== Proteome of germinal vesicle-stage pig oocytes (1 to 246 of 1723) ==

Pig oocytes were collected at the germinal vesicle stage, when the oocyte is still arrested in prophase of the first meiotic division with an intact nucleus, before it resumes meiosis and matures to metaphase II. Many oocytes were pooled for each sample and their proteins measured by data-independent acquisition mass spectrometry. The study set out to understand oocyte maturation, including its epigenetic aspects, to improve how oocytes are cultured.

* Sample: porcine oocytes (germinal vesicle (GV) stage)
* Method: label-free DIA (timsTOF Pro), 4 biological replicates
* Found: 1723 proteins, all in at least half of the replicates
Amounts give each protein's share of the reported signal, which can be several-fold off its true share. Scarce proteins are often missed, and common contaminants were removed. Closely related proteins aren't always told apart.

1. Zona pellucida sperm-binding protein 4 preproprotein (A0A480MTW5)  4.5%
2. Polyubiquitin-C (A0A8D1ZEX6)  3.7%
3. Major vault protein (MVP) [I3LQ79]  3.6%
4. Zona pellucida sperm-binding protein 3 (A0A480F1P9)  2.7%
5. ZP domain-containing protein (ZP2) [A0A8D1TJV2]  1.8%
6. Peroxiredoxin-2 (PRDX2) [A0A287A690]  1.6%
7. Protein-arginine deiminase (PADI6) [A0A8D1HCZ9]  1.5%
8. Spermine synthase isoform 1 (A0A481DV11)  1.5%
9. Histone H4 (A0A480TD90)  0.85%
10. Actin (A0A8D1B3M0)  0.71%
11. Clathrin heavy chain (CLTC) [A0A5K1U8P1]  0.67%
12. Dynein light chain (DYNLL2) [A0A4X1SJK3]  0.57%
13. ADP ribosylation factor interacting protein 1 (ARFIP1) [A0A286ZPE2]  0.57%, found in 3 of 4
14. NACHT, LRR and PYD domains-containing protein 5 (A0A480JB22)  0.5%
15. Peroxiredoxin 3 (PRDX3) [A0A4X1SUW3]  0.5%
16. Protein disulfide-isomerase (PDIA3) [A0A8D0IPP9]  0.5%
17. Actin, beta (ACTB) [A0A0B8RTY2]  0.49%
18. Dihydrolipoyllysine-residue succinyltransferase component of 2-oxoglutarate dehydrogenase complex, mitochondrial (A0A4X1TAN2)  0.45%
19. 78 kDa glucose-regulated protein (A0A480UES1)  0.44%
20. Superoxide dismutase (A0A480YQL4)  0.43%
21. Extended synaptotagmin-1 (A0A8D1J5Z9)  0.43%
22. Tubulin beta chain (A0A480F1D4)  0.4%
23. UBB protein (A0A8D1TSZ2)  0.38%
24. phosphopyruvate hydratase (ENO1) [A0A0B8RSY9]  0.38%
25. Alpha-L-fucosidase (FUCA1) [A0A287BQ35]  0.38%
26. Heat shock protein HSP 90-alpha (HSP90AA1) [A0A287AQK7]  0.37%
27. Actin, alpha skeletal muscle (ACTA1) [A0A4X1U349]  0.36%
28. 26S proteasome non-ATPase regulatory subunit 2 (PSMD2) [A0A480JRT9]  0.36%
29. Histone H2A (A0A480PJ61)  0.36%
30. Endoplasmin (HSP90B1) [A0A8D0KEJ4]  0.35%
31. DNA (cytosine-5)-methyltransferase (DNMT1) [A0A287B7V7]  0.35%
32. Stress-70 protein, mitochondrial (HSPA9) [A0A287ADJ2]  0.35%
33. NACHT, LRR and PYD domains-containing protein 5 (A0A4X1T750)  0.34%
34. CSD domain-containing protein (A0A4X1V282)  0.32%
35. ATP synthase subunit beta (ATP5B) [A0A480JUN1]  0.32%
36. Calmodulin 3 (CALM3) [A0A287AHS0]  0.31%
37. Elongation factor 1-alpha (EEF1A1) [A0A287A391]  0.3%
38. MICOS complex subunit MIC13 (MICOS13) [A0A4X1VRZ7]  0.29%
39. Isocitrate dehydrogenase (IDH1) [A0A287A8M1]  0.28%
40. Inositol-3-phosphate synthase 1 (ISYNA1) [A0A0B8RVT0]  0.27%
41. GH18 domain-containing protein (A0A4X1T9R4)  0.27%
42. Glyoxylate and hydroxypyruvate reductase (GRHPR) [A0A4X1VCF5]  0.26%
43. Hypoxanthine phosphoribosyltransferase (HPRT1) [A0A4X1W4F2]  0.25%
44. Radixin (RDX) [A0A286ZJJ2]  0.25%
45. protein deglycase (PARK7) [A0A4X1W8H4]  0.25%
46. Metalloendopeptidase (ASTL) [A0A4X1VYV5]  0.25%
47. TGF_BETA_2 domain-containing protein (BMP15) [A0A4X1SUJ1]  0.25%
48. Tubulin alpha chain (TUBA1A) [A0A4X1W776]  0.24%
49. Aconitate hydratase, mitochondrial (ACO2) [A0A8D1MTP6]  0.24%
50. Alpha-1,4 glucan phosphorylase (PYGB) [A0A4X1V5H0]  0.23%
51. Oocyte expressed protein (OOEP) [A0A4X1VKC4]  0.23%
52. Hypoxia up-regulated protein 1 (HYOU1_tv1) [K9IWD4]  0.23%
53. Inositol polyphosphate-1-phosphatase (INPP1) [A0A4X1TID0]  0.23%
54. KHDC3-like protein (A0A480NG54)  0.22%
55. Actin related protein 2 (ACTR2) [A0A286ZXX3]  0.22%
56. Heat shock protein family A (Hsp70) member 8 (HSPA8) [A0A286ZWK2]  0.21%
57. Trypsinogen isoform X1 (LOC100302368) [A0A287B5W2]  0.21%
58. Galactokinase (A0A480TP78)  0.2%
59. Peroxiredoxin-6 (PRDX6) [Q9TSX9]  0.2%
60. Citrate synthase (CS) [A0A0B8S099]  0.2%
61. Electron transfer flavoprotein subunit alpha, mitochondrial (A0A480V4D8)  0.2%
62. Calreticulin (CALR) [A0A287B0P6]  0.2%
63. creatine kinase (CKMT1A) [A0A4X1VA58]  0.2%
64. Heat shock protein 90 alpha family class B member 1 (HSP90AB1) [A0A286ZKC5]  0.2%
65. IgG heavy chain (IGHG) [L8B0U3]  0.19%
66. MICOS complex subunit (APOO) [A0A4X1V9H1]  0.19%
67. Phosphoglycerate kinase (A0A4X1VWX9)  0.18%
68. Transducin-like enhancer protein 6 (A0A8D0QQH0)  0.18%
69. Fumarylacetoacetase-like C-terminal domain-containing protein (LOC100522130) [A0A287AAP0]  0.18%
70. Histone H2B (H1-3) [A0A5G2QML3]  0.17%
71. Plastin 3 (PLS3) [A0A4X1V9E1]  0.17%
72. Fructose-bisphosphate aldolase (ALDOA) [A0A8D1HKE7]  0.17%
73. 40S ribosomal protein S9 (RPS9) [A0A4X1VNN9]  0.16%
74. Dihydrolipoyl dehydrogenase (DLD) [A0A4X1V5N5]  0.16%
75. Cytosol aminopeptidase (A0A480XC77)  0.16%
76. Cytochrome c (CYCS) [P62895]  0.16%
77. Protein disulfide-isomerase (P4HB) [A0A4X1U6E2]  0.16%
78. 40S ribosomal protein S18 (RPS18) [A0A8D0NEW8]  0.16%
79. Superoxide dismutase (SOD1) [A0A8D0VI51]  0.16%
80. inorganic diphosphatase (PPA1) [A0A4X1TE56]  0.16%
81. Dipeptidase (A0A8D0N6E7)  0.15%
82. Histone H2A (H2AJ) [A0A287ANS6]  0.15%
83. COP9 signalosome subunit 3 (COPS3) [A0A287AZA3]  0.15%
84. Elongation factor 1-gamma (A0A8D0Q4T9)  0.15%
85. Elongation factor 2 (A0A287AWI9)  0.15%
86. Ras homolog family member A (RHOA) [A0A4X1ST20]  0.15%
87. Electron transfer flavoprotein subunit beta (A0A480F228)  0.15%, found in 3 of 4
88. Adipocyte plasma membrane-associated protein (APMAP) [A0A287A6K7]  0.14%
89. Glyceraldehyde-3-phosphate dehydrogenase (GAPDH) [A0A287BG23]  0.14%
90. Adenosine deaminase (ADA) [A0A0B8RW47]  0.14%
91. Isocitrate dehydrogenase (IDH3A) [A0A286ZQY6]  0.14%
92. Tyrosine 3-monooxygenase/tryptophan 5-monooxygenase activation protein epsilon (YWHAE) [A0A287A2R9]  0.14%
93. Calnexin (CANX) [A0A286ZSW6]  0.14%
94. CutA divalent cation tolerance homolog (CUTA) [A0A287BCM2]  0.14%
95. Asparagine synthetase [glutamine-hydrolyzing] (A0A480HJT1)  0.14%
96. Vimentin (VIM) [A0A0B8RVD8]  0.14%
97. Peroxiredoxin-like 2A (PRXL2A) [A0A287ACV7]  0.14%
98. MICOS complex subunit MIC60 (IMMT) [A0A287AMM6]  0.14%
99. SEC24 family member C (SEC24C) [A0A0B8S014]  0.13%
100. Vitronectin (A0A480QP96)  0.13%
101. Stress-induced-phosphoprotein 1 (STIP1) [A0A0B8RZ32]  0.13%
102. Malate dehydrogenase (A0A480JV95)  0.13%
103. Protein disulfide isomerase family A member 5 (PDIA5) [A0A4X1TEN0]  0.13%
104. Stomatin like 2 (STOML2) [A0A286ZSD7]  0.13%
105. Mannose-P-dolichol utilization defect 1 protein (A0A4X1V178)  0.13%
106. Adenylate kinase 4, mitochondrial (AK4) [A0A4X1THS1]  0.13%
107. NACHT domain-containing protein (A0A8D0SZD2)  0.13%
108. Immunoglobulin heavy constant mu (A0A0A0MY58)  0.13%
109. ATP synthase subunit alpha (ATP5F1A) [A0A287AGU2]  0.13%
110. Synapse-associated protein 1 (SYAP1) [A0A287AX76]  0.13%
111. Steryl-sulfatase isoform 2 (A0A480KBI6)  0.13%
112. ADP/ATP translocase (SLC25A6) [A0A287B804]  0.13%
113. Mitochondrial import receptor subunit TOM34 (TOMM34) [A0A287BPA2]  0.13%
114. Putative MAGE domain-containing protein MAGEA13P (LOC102157658) [A0A4X1SSX4]  0.13%
115. Peptidyl-prolyl cis-trans isomerase (PPIA) [A0A5G2QIR3]  0.13%
116. 2',3'-cyclic-nucleotide 3'-phosphodiesterase (CNP) [A0A287A9L8]  0.13%
117. 4a-hydroxytetrahydrobiopterin dehydratase (PCBD1) [A0A4X1TCL6]  0.13%
118. Zona pellucida sperm-binding protein 3 (ZP3) [A0A4X1ULX1]  0.13%
119. Rab GDP dissociation inhibitor (GDI1) [A0A287BJD1]  0.13%
120. TNF receptor associated protein 1 (TRAP1) [A0A286ZLB1]  0.13%
121. Nicotinate phosphoribosyltransferase (EEF1D) [A0A5G2QUG9]  0.12%
122. 3-hydroxyisobutyrate dehydrogenase, mitochondrial (HIBADH) [A0A0B8S072]  0.12%
123. Enoyl-CoA hydratase, mitochondrial (ECHS1) [A0A287AA21]  0.12%
124. Thimet oligopeptidase (THOP1) [A0A287AJM8]  0.12%
125. Signal transducer and activator of transcription (STAT1) [A0A286ZN85]  0.12%
126. Mitochondrial chaperone BCS1 (BCS1L) [A0A287AKM3]  0.12%
127. Glutathione S-transferase (GSTM3) [A0A4X1TBE8]  0.12%
128. Lon protease homolog, mitochondrial (LONP1) [A0A4X1VLD0]  0.12%
129. AlkB homolog 3, alpha-ketoglutaratedependent dioxygenase (ALKBH3) [A0A8D0WX00]  0.12%
130. ribose-phosphate diphosphokinase (A0A481CW91)  0.12%, found in 3 of 4
131. Glutathione S-transferase (A0A4X1TDH8)  0.12%
132. Adenylyl cyclase-associated protein (CAP1) [A0A0B8S0B1]  0.12%
133. Dolichyl-diphosphooligosaccharide--protein glycosyltransferase 48 kDa subunit (DDOST) [A0A287AGM8]  0.12%
134. Histone H3 (A0A286ZTM7)  0.11%
135. RING-type E3 ubiquitin transferase (UHRF2) [A0A286ZJG2]  0.11%
136. Heat shock 70 kDa protein 1 (HSP70.2) [A0A287BQU9]  0.11%
137. Malic enzyme (ME2) [A0A286ZNS2]  0.11%
138. Leukocyte elastase inhibitor (SERPINB1) [A0A4X1SRT1]  0.11%
139. Complement component 1 Q subcomponent-binding protein, mitochondrial (C1QBP) [A0A0D5BWD2]  0.11%
140. Dolichyl-diphosphooligosaccharide--protein glycosyltransferase subunit 1 (RPN1) [A0A287BR84]  0.11%
141. Serine and arginine rich splicing factor 7 (SRSF7) [A0A287ASZ5]  0.11%
142. Prohibitin (PHB2) [A0A287B037]  0.11%
143. NADH dehydrogenase [ubiquinone] flavoprotein 2, mitochondrial (NDUFV2) [A0A286ZPT6]  0.11%
144. Polyadenylate-binding protein (PABPC1L) [A0A4X1TWX5]  0.11%
145. Rab GDP dissociation inhibitor (GDI2) [A0A287B4B7]  0.11%
146. Immunoglobulin heavy constant mu (A0A286ZT94)  0.11%
147. Coatomer subunit beta' (COPB2) [A0A286ZPT0]  0.11%
148. Nucleoside diphosphate kinase (A0A480XRF3)  0.11%
149. D-aminoacyl-tRNA deacylase (DTD1) [A0A4X1V0N3]  0.11%
150. Ubiquitin carboxyl-terminal hydrolase (A0A480ITH0)  0.11%
151. Ubiquitin conjugating enzyme E2 V1 (UBE2V1) [A0A287BSL7]  0.1%
152. Cytochrome b-c1 complex subunit Rieske, mitochondrial (A0A480EHC1)  0.1%
153. RNA helicase (DDX6) [A0A287A5V9]  0.1%
154. Alpha-2-macroglobulin receptor-associated protein (A0A480M6Q3)  0.1%
155. Beta-ureidopropionase 1 (UPB1) [A0A4X1UZ96]  0.1%
156. Heat shock protein beta-1 (HSPB1) [A0A2C9F366]  0.1%
157. Hydroxysteroid 17-beta dehydrogenase 1 (HSD17B1) [A0A4X1TVP1]  0.1%
158. Elongation factor 1-alpha (LOC100620900) [A0A286ZIH3]  0.1%
159. NLR family pyrin domain containing 9 (NLRP9) [A0A4X1TSH1]  0.1%
160. Triosephosphate isomerase (TPI1) [A0A288CFT0]  0.1%
161. Tudor and KH domain containing (TDRKH) [A0A4X1VVJ8]  0.1%
162. N-acetylglucosamine-6-sulfatase (GNS) [A0A0B8RSW0]  0.1%
163. Transitional endoplasmic reticulum ATPase (VCP) [A0A480IPJ6]  0.1%
164. HtrA serine peptidase 2 (HTRA2) [A0A287A6X5]  0.1%
165. Pyruvate dehydrogenase E1 component subunit alpha (A0A480VQH5)  0.1%
166. Pyruvate dehydrogenase E1 component subunit beta (PDHB) [A0A4X1VDD8]  0.1%
167. Proteasome subunit alpha type (PSMA3) [A0A4X1W7L8]  0.1%
168. 60S ribosomal protein L18 (RPL18) [A0A4X1VZE3]  0.1%
169. Leucine-rich PPR motif-containing protein, mitochondrial (A0A480RSX2)  0.1%
170. T-complex protein 1 subunit zeta-2 (A0A8D0LIV4)  0.1%
171. dolichyl-diphosphooligosaccharide--protein glycotransferase (STT3A) [A0A286ZVL5]  0.1%
172. Complement C3 (A0A480J3I1)  0.1%
173. Solute carrier family 41 member (SLC41A3) [A0A287B4C5]  0.1%
174. aldehyde dehydrogenase (NAD(+)) (ALDH7A1) [A0A287ADK3]  0.099%
175. PlsC domain-containing protein (A0A4X1VXH3)  0.098%
176. TCL1 family AKT coactivator A (TCL1A) [F1SAR3]  0.097%
177. Neutral alpha-glucosidase AB (GANAB) [A0A287B1C9]  0.097%
178. Glutathione reductase (GSR) [A0A5G2QCB4]  0.097%
179. L-lactate dehydrogenase (LDHB) [A0A4X1VAI4]  0.096%
180. 40S ribosomal protein S11 (RPS11) [A0A4X1VTS2]  0.096%
181. Insulin-like growth factor 2 mRNA binding protein 3 (IGF2BP3) [A0A0B8RZH0]  0.096%
182. oxoglutarate dehydrogenase (succinyl-transferring) (OGDH) [A0A286ZV48]  0.095%
183. T-complex protein 1 subunit gamma (CCT3) [A0A287AMZ2]  0.095%
184. Adenylate kinase 2, mitochondrial (AK2) [A0A287AH85]  0.094%
185. leucine--tRNA ligase (A0A480JIP6)  0.094%
186. Glucose-6-phosphate 1-dehydrogenase (G6PD) [A0A8D1JCM6]  0.094%
187. Nitrilase family member 2 (NIT2) [A0A4X1URT1]  0.094%
188. Proteasome 26S subunit, ATPase 3 (PSMC3) [A0A286ZT52]  0.093%
189. Ubiquitin carboxyl-terminal hydrolase (A0A480NR20)  0.093%
190. NAD(P) dependent steroid dehydrogenase-like (NSDHL) [A0A4X1TG22]  0.093%
191. Multifunctional fusion protein (ALDH4A1) [A0A4X1W5I7]  0.093%
192. Glutamate--cysteine ligase (A0A480K1F4)  0.092%
193. Annexin (A0A4X1TMS8)  0.092%
194. Peptidyl-prolyl cis-trans isomerase (PPIF) [A0A287AP21]  0.092%
195. Oocyte secreted protein 2 (OOSP2) [A0A286ZMV5]  0.091%
196. Kinesin light chain 2 (KLC2) [A0A8D0NP65]  0.091%
197. Peroxiredoxin 4 (PRDX4) [A0A0B8RTC3]  0.091%
198. Phosphopantothenate--cysteine ligase (A0A4X1UNL5)  0.09%
199. Tubulin-specific chaperone E (A0A480SMI6)  0.089%, found in 3 of 4
200. Adaptin ear-binding coat-associated protein 1 (NECAP1) [A0A480J532]  0.089%
201. S10_plectin domain-containing protein (A0A4X1T0L2)  0.088%
202. TNF alpha induced protein 8 (TNFAIP8) [A0A287BL33]  0.088%, found in 3 of 4
203. AAA domain-containing protein (A0A8D1IIK5)  0.087%
204. Transketolase (TKT) [A0A4X1VH46]  0.087%
205. Actinin, alpha 4 (ACTN4) [A0A0B8S0C5]  0.086%
206. Aldo-keto reductase family 1, member B1 (Aldose reductase) (AKR1B1) [A0A0B8S0C2]  0.086%
207. IF rod domain-containing protein (A0A4X1U9J2)  0.086%
208. Dipeptidase (A0A480I521)  0.086%
209. Rhomboid domain-containing protein (A0A4X1UWD8)  0.086%
210. Tubulin alpha chain (LOC100510930) [A0A288CFV7]  0.085%
211. Thioredoxin domain containing 5 (TXNDC5) [A0A287ARZ1]  0.083%
212. Annexin (ANXA5) [A0A4X1VBD0]  0.082%
213. ADP ribosylation factor like GTPase 8B (ARL8B) [A0A4X1V3X6]  0.082%
214. Programmed cell death protein 5 (PDCD5) [A0A481D4P9]  0.081%
215. Fatty acid-binding protein, heart isoform 2 (FABP3) [E0AD19]  0.081%
216. oxoglutarate dehydrogenase (succinyl-transferring) (A0A480QVK0)  0.081%
217. Clathrin light chain (CLTA) [A0A287BFJ2]  0.081%
218. Protein kinase domain-containing protein (CDK5) [A0A4X1UVW5]  0.081%
219. Acyl-CoA dehydrogenase family member 9, mitochondrial (A0A480Y3P2)  0.08%
220. Cytochrome c1 (CYC1) [A0A287AZF9]  0.08%
221. 60S ribosomal protein L8 (RPL8) [A0A0B8S017]  0.079%
222. ADP/ATP translocase (A0A8D0K9Y4)  0.079%
223. Acetyltransferase component of pyruvate dehydrogenase complex (DLAT) [A0A4X1TBD2]  0.078%
224. Vacuolar proton pump subunit B (ATP6V1B2) [A0A480UKG6]  0.078%
225. PDZ domain containing 1 (PDZK1) [A0A4X1SL39]  0.078%
226. GTP-binding nuclear protein Ran (RAN) [A0A4X1UF70]  0.078%
227. Persulfide dioxygenase ETHE1, mitochondrial isoform 1 (A0A480KNE9)  0.078%
228. Ferritin (LOC102162930) [A0A4X1UPR0]  0.078%
229. Sepiapterin reductase (SPR) [A0A480ZCU6]  0.078%
230. Vesicle-fusing ATPase (NSF) [A0A4X1TAC2]  0.077%
231. Stathmin (STMN1) [A0A5S6HQM6]  0.077%
232. Solute carrier family 25 member 24 (SLC25A24) [A0A287AI50]  0.077%
233. NACHT, LRR and PYD domains-containing protein 13 (A0A8D0M6Z7)  0.076%
234. Tubulin beta chain (A0A480VHK4)  0.076%
235. Nucleophosmin/nucleoplasmin 2 (NPM2) [A0A287AUZ0]  0.076%
236. U1 small nuclear ribonucleoprotein 70 kDa (SNRNP70) [A0A287AJ85]  0.075%
237. AAA domain-containing protein (PSMC1) [A0A4X1ST93]  0.074%
238. Unconventional myosin-VI (MYO6) [A0A480QP12]  0.074%
239. RNA helicase (EIF4A1) [A0A287A8V1]  0.074%
240. protein-tyrosine-phosphatase (MTMR3) [A0A287BSV7]  0.073%
241. 3-ketoacyl-CoA thiolase, peroxisomal isoform a (A0A480PDR7)  0.073%
242. Vesicle trafficking 1 (VTA1) [A0A287AY26]  0.073%
243. GMP reductase (GMPR) [A0A4X1VQX6]  0.073%
244. Betaine aldehyde dehydrogenase (A0A6M5K8J2)  0.073%
245. N-acylsphingosine amidohydrolase 1 (ASAH1) [A0A8W4FLX4]  0.072%
246. Glutathione-dependent dehydroascorbate reductase (A0A480HNH3)  0.072%

The zona pellucida glycoproteins ZP4, ZP3 and ZP2, the egg coat that binds sperm, sit among the most abundant proteins. So do components of the oocyte's subcortical maternal complex, PADI6 and NLRP5, along with the cortical granule protease ovastacin (ASTL), the oocyte-secreted growth factor BMP15 and the maintenance DNA methyltransferase DNMT1, a pattern typical of a large, protein-stockpiling oocyte.